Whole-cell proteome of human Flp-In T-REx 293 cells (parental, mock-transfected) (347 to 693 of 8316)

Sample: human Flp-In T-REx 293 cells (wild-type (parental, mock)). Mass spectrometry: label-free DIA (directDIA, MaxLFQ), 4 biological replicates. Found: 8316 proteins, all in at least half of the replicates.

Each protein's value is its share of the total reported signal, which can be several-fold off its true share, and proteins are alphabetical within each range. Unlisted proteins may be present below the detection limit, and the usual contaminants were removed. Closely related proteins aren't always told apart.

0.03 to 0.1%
ABCF1 (ATP-binding cassette sub-family F member 1)
ACAA2 (3-ketoacyl-CoA thiolase, mitochondrial)
ACAT1 (Acetyl-CoA acetyltransferase, mitochondrial)
ACIN1 (Apoptotic chromatin condensation inducer in the nucleus)
ACLY (ATP-citrate synthase)
ACOT7 (Cytosolic acyl coenzyme A thioester hydrolase)
ACTR3 (Actin-related protein 3)
ADSS2 (Adenylosuccinate synthetase isozyme 2)
AFG2A (ATPase family gene 2 protein homolog A)
AGK (Acylglycerol kinase, mitochondrial)
AHCY (Adenosylhomocysteinase)
AIMP1 (Aminoacyl tRNA synthase complex-interacting multifunctional protein 1)
ALDH7A1 (Alpha-aminoadipic semialdehyde dehydrogenase)
ALYREF (THO complex subunit 4)
ANXA11 (Annexin A11)
APOO (MICOS complex subunit MIC26)
APRT (Adenine phosphoribosyltransferase)
ARCN1 (Coatomer subunit delta)
ARHGDIA (Rho GDP-dissociation inhibitor 1)
ARL8B (ADP-ribosylation factor-like protein 8B)
ATAD1 (Outer mitochondrial transmembrane helix translocase)
ATIC (Bifunctional purine biosynthesis protein ATIC)
ATP5F1C (ATP synthase F(1) complex subunit gamma, mitochondrial)
ATP5PB (ATP synthase peripheral stalk subunit b, mitochondrial)
ATP6V1B2 (V-type proton ATPase subunit B, brain isoform)
BAG2 (BAG family molecular chaperone regulator 2)
BASP1 (Brain acid soluble protein 1)
BOP1 (Ribosome biogenesis protein BOP1)
CADM1 (Cell adhesion molecule 1)
CALD1 (Caldesmon)
CALU (Calumenin)
CAPRIN1 (Caprin-1)
CBX5 (Chromobox protein homolog 5)
CDC5L (Cell division cycle 5-like protein)
CDK2 (Cyclin-dependent kinase 2)
CHMP4B (Charged multivesicular body protein 4b)
CKAP4 (Cytoskeleton-associated protein 4)
CKMT1A (Creatine kinase U-type, mitochondrial)
CLPTM1 (Putative lipid scramblase CLPTM1)
CLTCL1 (Clathrin heavy chain 2)
COLGALT1 (Procollagen galactosyltransferase 1)
COPB1 (Coatomer subunit beta)
CORO1C (Coronin-1C)
COX4I1 (Cytochrome c oxidase subunit 4 isoform 1, mitochondrial)
CPNE3 (Copine-3)
CPSF6 (Cleavage and polyadenylation specificity factor subunit 6)
CPSF7 (Cleavage and polyadenylation specificity factor subunit 7)
CSDE1 (Cold shock domain-containing protein E1)
CSE1L (Exportin-2)
CTPS1 (CTP synthase 1)
CYCS (Cytochrome c)
DAP3 (Small ribosomal subunit protein mS29)
DARS1 (Aspartate--tRNA ligase, cytoplasmic)
DARS2 (Aspartate--tRNA ligase, mitochondrial)
DDX27 (Probable ATP-dependent RNA helicase DDX27)
DDX42 (ATP-dependent RNA helicase DDX42)
DDX56 (Probable ATP-dependent RNA helicase DDX56)
DHX30 (ATP-dependent RNA helicase DHX30)
DKC1 (H/ACA ribonucleoprotein complex subunit DKC1)
DLST (Dihydrolipoyllysine-residue succinyltransferase component of 2-oxoglutarate dehydrogenase complex, mitochondrial)
DNAJA1 (DnaJ homolog subfamily A member 1)
DNAJA3 (DnaJ homolog subfamily A member 3, mitochondrial)
DPM1 (Dolichol-phosphate mannosyltransferase subunit 1)
DYNC1H1 (Cytoplasmic dynein 1 heavy chain 1)
ECH1 (Delta(3,5)-Delta(2,4)-dienoyl-CoA isomerase, mitochondrial)
EIF1AX (Eukaryotic translation initiation factor 1A, X-chromosomal)
EIF2S3/EIF2S3B (Eukaryotic translation initiation factor 2 subunit 3)
EIF3A (Eukaryotic translation initiation factor 3 subunit A)
EIF3D (Eukaryotic translation initiation factor 3 subunit D)
EIF3E (Eukaryotic translation initiation factor 3 subunit E)
EIF3H (Eukaryotic translation initiation factor 3 subunit H)
EIF4G2 (Eukaryotic translation initiation factor 4 gamma 2)
EIF5B (Eukaryotic translation initiation factor 5B)
EMD (Emerin)
EPB41L2 (Band 4.1-like protein 2)
ERLIN1 (Erlin-1)
ESD (S-formylglutathione hydrolase)
FAM98B (Protein FAM98B)
FIS1 (Mitochondrial fission 1 protein)
FKBP4 (Peptidyl-prolyl cis-trans isomerase FKBP4)
FLNB (Filamin-B)
FSCN1 (Fascin)
GATAD2A (Transcriptional repressor p66-alpha)
GATAD2B (Transcriptional repressor p66-beta)
GCN1 (Stalled ribosome sensor GCN1)
GNL3 (Guanine nucleotide-binding protein-like 3)
GSTO1 (Glutathione S-transferase omega-1)
H1-10 (Histone H1.10)
HDLBP (Vigilin)
HEATR1 (HEAT repeat-containing protein 1)
HELLS (Lymphoid-specific helicase)
HLA-A (HLA class I histocompatibility antigen, A alpha chain)
HMGB3 (High mobility group protein B3)
HNRNPA3 (Heterogeneous nuclear ribonucleoprotein A3)
HNRNPH3 (Heterogeneous nuclear ribonucleoprotein H3)
HNRNPUL1 (Heterogeneous nuclear ribonucleoprotein U-like protein 1)
HP1BP3 (Heterochromatin protein 1-binding protein 3)
HSD17B12 (Very-long-chain 3-oxoacyl-CoA reductase)
HSPH1 (Heat shock protein 105 kDa)
HYOU1 (Hypoxia up-regulated protein 1)
IDH3A (Isocitrate dehydrogenase [NAD] subunit alpha, mitochondrial)
IGF2BP3 (Insulin-like growth factor 2 mRNA-binding protein 3)
IMMT (MICOS complex subunit MIC60)
IMPDH2 (Inosine-5'-monophosphate dehydrogenase 2)
ITGB1 (Integrin beta-1)
KCTD12 (BTB/POZ domain-containing protein KCTD12)
KIF5B (Kinesin-1 heavy chain)
KRT18 (Keratin, type I cytoskeletal 18)
KRT19 (Keratin, type I cytoskeletal 19)
LAMP1 (Lysosome-associated membrane glycoprotein 1)
LBR (Delta(14)-sterol reductase LBR)
LETM1 (Mitochondrial proton/calcium exchanger protein)
LMAN2 (Vesicular integral-membrane protein VIP36)
LONP1 (Lon protease homolog, mitochondrial)
LRRC47 (Leucine-rich repeat-containing protein 47)
LSM2 (U6 snRNA-associated Sm-like protein LSm2)
LTA4H (Leukotriene A-4 hydrolase)
LUC7L (Putative RNA-binding protein Luc7-like 1)
MAGOHB (Protein mago nashi homolog 2)
MAP4 (Microtubule-associated protein 4)
MARS1 (Methionine--tRNA ligase, cytoplasmic)
MAT2A (S-adenosylmethionine synthase isoform type-2)
MCM3 (DNA replication licensing factor MCM3)
MCM4 (DNA replication licensing factor MCM4)
MCM5 (DNA replication licensing factor MCM5)
MCM7 (DNA replication licensing factor MCM7)
MSH6 (DNA mismatch repair protein Msh6)
MTA2 (Metastasis-associated protein MTA2)
MTHFD1L (Monofunctional C1-tetrahydrofolate synthase, mitochondrial)
MTHFD2 (Bifunctional methylenetetrahydrofolate dehydrogenase/cyclohydrolase, mitochondrial)
MTREX (Exosome RNA helicase MTR4)
MYH9 (Myosin-9)
NAP1L4 (Nucleosome assembly protein 1-like 4)
NARS1 (Asparagine--tRNA ligase, cytoplasmic)
NCOA5 (Nuclear receptor coactivator 5)
NIN (Ninein)
NMT1 (Glycylpeptide N-tetradecanoyltransferase 1)
NOC2L (Nucleolar complex protein 2 homolog)
NOC3L (Nucleolar complex protein 3 homolog)
NPM1 (Nucleophosmin)
NUP98 (Nuclear pore complex protein Nup98-Nup96)
OXCT1 (Succinyl-CoA:3-ketoacid coenzyme A transferase 1, mitochondrial)
PABPN1 (Polyadenylate-binding protein 2)
PDAP1 (28 kDa heat- and acid-stable phosphoprotein)
PDCD11 (Protein RRP5 homolog)
PDCD5 (Programmed cell death protein 5)
PFKP (ATP-dependent 6-phosphofructokinase, platelet type)
PGRMC2 (Membrane-associated progesterone receptor component 2)
PLD3 (5'-3' exonuclease PLD3)
PLS3 (Plastin-3)
POLDIP3 (Polymerase delta-interacting protein 3)
PPP1CA (Serine/threonine-protein phosphatase PP1-alpha catalytic subunit)
PPP2CB/PPP2CA (Serine/threonine-protein phosphatase 2A catalytic subunit beta isoform)
PPP2R2A (Serine/threonine-protein phosphatase 2A 55 kDa regulatory subunit B alpha isoform)
PRRC2C (Protein PRRC2C)
PSMB5 (Proteasome subunit beta type-5)
PSMC1 (26S proteasome regulatory subunit 4)
PSMC2 (26S proteasome regulatory subunit 7)
PSMC3 (26S proteasome regulatory subunit 6A)
PSMD1 (26S proteasome non-ATPase regulatory subunit 1)
PSMD11 (26S proteasome non-ATPase regulatory subunit 11)
PSMD13 (26S proteasome non-ATPase regulatory subunit 13)
PSMD3 (26S proteasome non-ATPase regulatory subunit 3)
PSMD6 (26S proteasome non-ATPase regulatory subunit 6)
PSPC1 (Paraspeckle component 1)
PTBP1 (Polypyrimidine tract-binding protein 1)
PTPN1 (Tyrosine-protein phosphatase non-receptor type 1)
RAB6A (Ras-related protein Rab-6A)
RAD50 (DNA repair protein RAD50)
RANBP2 (E3 SUMO-protein ligase RanBP2)
RARS1 (Arginine--tRNA ligase, cytoplasmic)
RBM10 (RNA-binding protein 10)
RBM25 (RNA-binding protein 25)
RBM28 (RNA-binding protein 28)
RBM4 (RNA-binding protein 4)
RDX (Radixin)
RPL24 (Large ribosomal subunit protein eL24)
RPL31 (Large ribosomal subunit protein eL31)
RPL5 (Large ribosomal subunit protein uL18)
RPLP2 (Large ribosomal subunit protein P2)
RPN2 (Dolichyl-diphosphooligosaccharide--protein glycosyltransferase subunit 2)
RPS10 (Small ribosomal subunit protein eS10)
RPS3A (Small ribosomal subunit protein eS1)
RRP12 (RRP12-like protein)
RRP15 (RRP15-like protein)
RRS1 (Ribosome biogenesis regulatory protein homolog)
RTCB (RNA-splicing ligase RtcB homolog)
SCAMP3 (Secretory carrier-associated membrane protein 3)
SCP2 (Sterol carrier protein 2)
SDHB (Succinate dehydrogenase [ubiquinone] iron-sulfur subunit, mitochondrial)
SERPINH1 (Serpin H1)
SET (Protein SET)
SF1 (Splicing factor 1)
SF3A3 (Splicing factor 3A subunit 3)
SLC25A13 (Electrogenic aspartate/glutamate antiporter SLC25A13, mitochondrial)
SLC25A6 (ADP/ATP translocase 3)
SLC3A2 (Amino acid transporter heavy chain SLC3A2)
SMARCA4 (SWI/SNF-related matrix-associated actin-dependent regulator of chromatin subfamily A member 4)
SMARCA5 (SWI/SNF-related matrix-associated actin-dependent regulator of chromatin subfamily A member 5)
SMC3 (Structural maintenance of chromosomes protein 3)
SMC4 (Structural maintenance of chromosomes protein 4)
SNRPB2 (U2 small nuclear ribonucleoprotein B'')
SNRPE (Small nuclear ribonucleoprotein E)
SNRPGP15/SNRPG (Putative small nuclear ribonucleoprotein G-like protein 15)
SPTAN1 (Spectrin alpha chain, non-erythrocytic 1)
SPTBN1 (Spectrin beta chain, non-erythrocytic 1)
SRP14 (Signal recognition particle 14 kDa protein)
SRP68 (Signal recognition particle subunit SRP68)
SRPRB (Signal recognition particle receptor subunit beta)
SRRT (Serrate RNA effector molecule homolog)
SRSF5 (Serine/arginine-rich splicing factor 5)
SRSF6 (Serine/arginine-rich splicing factor 6)
STAU1 (Double-stranded RNA-binding protein Staufen homolog 1)
STRAP (Serine-threonine kinase receptor-associated protein)
STT3A (Dolichyl-diphosphooligosaccharide--protein glycosyltransferase subunit STT3A)
STX7 (Syntaxin-7)
TALDO1 (Transaldolase)
TBCA (Tubulin-specific chaperone A)
TBL3 (Transducin beta-like protein 3)
TCOF1 (Treacle protein)
TFAM (Transcription factor A, mitochondrial)
THOC2 (THO complex subunit 2)
TIMM50 (Mitochondrial import inner membrane translocase subunit TIM50)
TKT (Transketolase)
TMEM109 (Voltage-gated monoatomic cation channel TMEM109)
TNPO1 (Transportin-1)
TOP1 (DNA topoisomerase 1)
TOP2A (DNA topoisomerase 2-alpha)
TPM3 (Tropomyosin alpha-3 chain)
TPR (Nucleoprotein TPR)
TXNDC5 (Thioredoxin domain-containing protein 5)
U2AF1 (Splicing factor U2AF 35 kDa subunit)
U2SURP (U2 snRNP-associated SURP motif-containing protein)
UBA2 (SUMO-activating enzyme subunit 2)
UBE2E1/UBE2E3/UBE2E2 (Ubiquitin-conjugating enzyme E2 E1)
UBE2L3 (Ubiquitin-conjugating enzyme E2 L3)
UBR4 (E3 ubiquitin-protein ligase UBR4)
UCHL1 (Ubiquitin carboxyl-terminal hydrolase isozyme L1)
UHRF1 (E3 ubiquitin-protein ligase UHRF1)
UQCRC2 (Cytochrome b-c1 complex subunit 2, mitochondrial)
USP14 (Ubiquitin carboxyl-terminal hydrolase 14)
UTP14A (U3 small nucleolar RNA-associated protein 14 homolog A)
VAPB (Vesicle-associated membrane protein-associated protein B/C)
VARS1 (Valine--tRNA ligase)
VCL (Vinculin)
VPS26A (Vacuolar protein sorting-associated protein 26A)
WDR36 (WD repeat-containing protein 36)
YARS1 (Tyrosine--tRNA ligase, cytoplasmic)
YWHAQ (14-3-3 protein theta)
ZC3H11A (Zinc finger CCCH domain-containing protein 11A)
ZFR (Zinc finger RNA-binding protein)
ZNF207 (BUB3-interacting and GLEBS motif-containing protein ZNF207)

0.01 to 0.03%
AARS2 (Alanine--tRNA ligase, mitochondrial)
ACTL6A (Actin-like protein 6A)
ACTR2 (Actin-related protein 2)
ADAR (Double-stranded RNA-specific adenosine deaminase)
AHSA1 (Activator of 90 kDa heat shock protein ATPase homolog 1)
ALDH3A2 (Aldehyde dehydrogenase family 3 member A2)
ANP32E (Acidic leucine-rich nuclear phosphoprotein 32 family member E)
ANXA6 (Annexin A6)
ARPC4 (Actin-related protein 2/3 complex subunit 4)
ATP6V1G1 (V-type proton ATPase subunit G 1)
BAZ1B (Tyrosine-protein kinase BAZ1B)
BCLAF1 (Bcl-2-associated transcription factor 1)
BMS1 (Ribosome biogenesis protein BMS1 homolog)
CBR1 (Carbonyl reductase [NADPH] 1)
CD163 (Scavenger receptor cysteine-rich type 1 protein M130)
CDC73 (Parafibromin)
CHCHD3 (MICOS complex subunit MIC19)
CKAP5 (Cytoskeleton-associated protein 5)
CLIC1 (Chloride intracellular channel protein 1)
CMC1 (COX assembly mitochondrial protein homolog)
COX5B (Cytochrome c oxidase subunit 5B, mitochondrial)
CSNK2A1/CSNK2A3 (Casein kinase II subunit alpha)
CTTN (Src substrate cortactin)
DDX23 (Probable ATP-dependent RNA helicase DDX23)
DNAJA2 (DnaJ homolog subfamily A member 2)
DNTTIP2 (Deoxynucleotidyltransferase terminal-interacting protein 2)
DRG1 (Developmentally-regulated GTP-binding protein 1)
EEF1E1 (Eukaryotic translation elongation factor 1 epsilon-1)
EIF3G (Eukaryotic translation initiation factor 3 subunit G)
EIF3I (Eukaryotic translation initiation factor 3 subunit I)
EIF3K (Eukaryotic translation initiation factor 3 subunit K)
EIF5A (Eukaryotic translation initiation factor 5A-1)
EMC1 (ER membrane protein complex subunit 1)
EMC6 (ER membrane protein complex subunit 6)
ERP29 (Endoplasmic reticulum resident protein 29)
ETFA (Electron transfer flavoprotein subunit alpha, mitochondrial)
EXOSC9 (Exosome complex component RRP45)
FDPS (Farnesyl pyrophosphate synthase)
GATD3 (Glutamine amidotransferase-like class 1 domain-containing protein 3, mitochondrial)
HNRNPAB (Heterogeneous nuclear ribonucleoprotein A/B)
HPRT1 (Hypoxanthine-guanine phosphoribosyltransferase)
IGF2BP1 (Insulin-like growth factor 2 mRNA-binding protein 1)
IPO5 (Importin-5)
JPT2 (Jupiter microtubule associated homolog 2)
KIF5A (Kinesin heavy chain isoform 5A)
KTN1 (Kinectin)
LARP1 (La-related protein 1)
LSM12 (Protein LSM12)
MRE11 (Double-strand break repair protein MRE11)
MRPS7 (Small ribosomal subunit protein uS7m)
MSH2 (DNA mismatch repair protein Msh2)
NCBP1 (Nuclear cap-binding protein subunit 1)
NNT (NAD(P) transhydrogenase, mitochondrial)
NOL11 (Nucleolar protein 11)
NOMO2 (BOS complex subunit NOMO2)
NONO (Non-POU domain-containing octamer-binding protein)
NPEPPS (Puromycin-sensitive aminopeptidase)
NSF (Vesicle-fusing ATPase)
NUP107 (Nuclear pore complex protein Nup107)
NUP153 (Nuclear pore complex protein Nup153)
NUP205 (Nuclear pore complex protein Nup205)
OSTC (Oligosaccharyltransferase complex subunit OSTC)
PAF1 (RNA polymerase II-associated factor 1 homolog)
PMPCA (Mitochondrial-processing peptidase subunit alpha)
PNPT1 (Polyribonucleotide nucleotidyltransferase 1, mitochondrial)
PSMA6 (Proteasome subunit alpha type-6)
PSMD2 (26S proteasome non-ATPase regulatory subunit 2)
PYGB (Glycogen phosphorylase, brain form)
RAB18 (Ras-related protein Rab-18)
RAB21 (Ras-related protein Rab-21)
RALY (RNA-binding protein Raly)
RBM12 (RNA-binding protein 12)
RFC4 (Replication factor C subunit 4)
RPA1 (Replication protein A 70 kDa DNA-binding subunit)
RPL12 (Large ribosomal subunit protein uL11)
RPS27AP5 (Ubiquitin-40S ribosomal protein S27a)
SAFB2 (Scaffold attachment factor B2)
SARS2 (Serine--tRNA ligase, mitochondrial)
SART1 (U4/U6.U5 tri-snRNP-associated protein 1)
SCAF8 (SR-related and CTD-associated factor 8)
SEPTIN9 (Septin-9)
SLC25A1 (Tricarboxylate transport protein, mitochondrial)
SMARCA2 (SWI/SNF-related matrix-associated actin-dependent regulator of chromatin subfamily A member 2)
SMARCC2 (SWI/SNF complex subunit SMARCC2)
SMU1 (WD40 repeat-containing protein SMU1)
SPCS3 (Signal peptidase complex subunit 3)
SUPT5H (Transcription elongation factor SPT5)
TBCB (Tubulin-folding cofactor B)
TIMM44 (Mitochondrial import inner membrane translocase subunit TIM44)
TOMM40 (Mitochondrial import receptor subunit TOM40 homolog)
TPRN (Taperin)
UPF1 (Regulator of nonsense transcripts 1)
USP10 (Ubiquitin carboxyl-terminal hydrolase 10)
UTP3 (Something about silencing protein 10)
WDR12 (Ribosome biogenesis protein WDR12)